Danio rerio plin3 (Perilipin) [F1QGJ3]

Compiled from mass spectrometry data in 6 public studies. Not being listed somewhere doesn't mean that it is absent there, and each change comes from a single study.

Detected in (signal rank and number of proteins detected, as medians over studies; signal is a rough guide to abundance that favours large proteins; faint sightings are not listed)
• ventricle  #480 of 5000 (1 study)
• liver  #810 of 5200 (1 study)
• PAC2 cells  #1100 of 6400 (1 study)
• atrium  #1100 of 5300 (1 study)
• heart  #680 of 1200 (1 study)
• gastrointestinal tract  #990 of 1700 (1 study)
• sperm  #2200 of 4700 (1 study)